Title: Saccharomyces cerevisiae Peroxisomal membrane protein PEX30 (PEX30)

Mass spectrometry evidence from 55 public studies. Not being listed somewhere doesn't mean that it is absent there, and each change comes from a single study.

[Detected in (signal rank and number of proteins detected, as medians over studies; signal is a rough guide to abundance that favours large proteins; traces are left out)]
  meiotic cells — no. 1300 of 2600 (1 study)
  colonies — no. 1500 of 2500 (1 study)
  cultured cells — no. 1900 of 3500 (45 studies, middle half 1500 to 2100)

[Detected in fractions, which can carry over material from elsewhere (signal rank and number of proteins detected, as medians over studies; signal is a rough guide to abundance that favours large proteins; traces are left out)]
  cultured cells, ER membranes, Rtn1 immunoisolation — no. 16 of 1600 (1 study)
  cultured cells, ER membranes, Elo3 immunoisolation — no. 68 of 2100 (1 study)
  cultured cells, carbonate-washed membranes — no. 260 of 2900 (1 study)
  cultured cells, vacuolar membrane — no. 630 of 2600 (1 study)
  cultured cells, crude membranes — no. 740 of 3500 (1 study)

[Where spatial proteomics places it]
  endoplasmic reticulum (UniProt gives peroxisome) — yeast cells

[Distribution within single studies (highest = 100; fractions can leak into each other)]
  fractions of cultured cells: ER membranes, Rtn1 immunoisolation 100, carbonate-washed membranes 11, crude membranes 4, whole 2

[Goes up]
  wild-type Saccharomyces cerevisiae cells grown in SCD medium | tunicamycin (4 h) vs untreated | 2.9× (n=4)
  wild-type Saccharomyces cerevisiae cells grown in SCD medium | tunicamycin (4 h) vs untreated, in rpn4 deletion cells | 1.8× (n=4)
  Saccharomyces cerevisiae cells | 37 °C for 60 min vs 25 °C, wild type | 1.8× (n=3)
  diploid SK1 budding yeast cells | 10 h vs 0 h in sporulation medium | 1.6× (n=3)
  Saccharomyces cerevisiae BY4741 cells | 2 h glycerol at 37°C vs glucose, wild type | 1.6× (n=4)
  whole-cell homogenate of Saccharomyces cerevisiae (strain SSY122) cells grown in SCD medium | 8 mM DTT (2 h) vs untreated | 1.9× (n=3)
  whole-cell homogenate of Saccharomyces cerevisiae (strain SSY122) cells grown in SCD medium | 2 ug/ml tunicamycin (3 h) vs untreated | 2.4× (n=3)

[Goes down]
  Saccharomyces cerevisiae cells | Hsf1 depletion with Msn2/Msn4 deletion vs wild type, at 37 °C for 60 min | 1.5× (n=3)
  Saccharomyces cerevisiae cells | 2 h recovery vs YPE growth, wild type | 1.8× (n=3)
  clarified lysate of Saccharomyces cerevisiae BY4742 cells from log-phase culture | desiccated and rehydrated soluble fraction vs total lysate | 1.7× (n=3)

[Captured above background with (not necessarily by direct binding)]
  anti-ALFA pull-downs from Saccharomyces cerevisiae cells | ALFA-tagged Lcb1 pull-down vs untagged control pull-down | 3.8× (n=3)
  anti-ALFA pull-downs from Saccharomyces cerevisiae cells | ALFA-tagged Lcb1 lacking transmembrane helix 1 pull-down vs untagged control pull-down | 6.2× (n=3)
  anti-V5 pull-downs of V5-Pdr3 from W303 yeast cells vs anti-V5 pull-downs from W303 yeast cells (no V5 tag control) | V5-Pdr3 pull-down vs untagged control, both under import stress | quantified only in import stress (n=2)

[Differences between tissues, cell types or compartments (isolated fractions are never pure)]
  Saccharomyces cerevisiae cells expressing Elo3 bait grown in SCD complete medium | Elo3-isolated ER membranes vs whole cell lysate | 20× higher (n=3)
  Saccharomyces cerevisiae cells expressing Rtn1 bait grown in SCD complete medium | Rtn1-isolated ER membranes vs whole cell lysate | 23× higher (n=3)

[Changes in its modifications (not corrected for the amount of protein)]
  S420 phosphorylation (Q06169): Saccharomyces cerevisiae cells grown in synthetic dextrose complete medium | rapamycin for 1 h vs untreated, in npr1 deletion cells | 1.7× higher (n=3)
  S420 phosphorylation (Q06169): Saccharomyces cerevisiae cells grown in SD medium | 8 days of starvation vs exponential growth, both untreated | quantified only in exponential untreated (n=3)
  S424 phosphorylation (Q06169): Saccharomyces cerevisiae cells grown in synthetic dextrose complete medium | rapamycin for 1 h vs untreated, in npr1 deletion cells | 1.8× lower (n=3)
  S424 phosphorylation (Q06169): Saccharomyces cerevisiae cells grown in SD medium | 8 days of starvation vs exponential growth, both untreated | quantified only in exponential untreated (n=3)
  S424 phosphorylation (Q06169): Saccharomyces cerevisiae cells grown in SD medium | heat shock vs exponential growth, both untreated | 2.4× lower (n=3)
  S424 phosphorylation (Q06169): Saccharomyces cerevisiae BY4741 cells | starvation vs exponential growth | 5.7× lower (n=2)
  S484 phosphorylation (Q06169): Saccharomyces cerevisiae BY4741 cells | starvation vs exponential growth | 2.1× lower (n=2)
  S511 phosphorylation (Q06169): Saccharomyces cerevisiae cells grown in SD medium | 8 days of starvation vs exponential growth, both untreated | quantified only in day 8 untreated (n=3)
  T485 phosphorylation (Q06169): Saccharomyces cerevisiae wild-type cells grown in synthetic dextrose complete medium | nitrogen starvation vs exponential growth, wild type | 1.5× higher (n=6)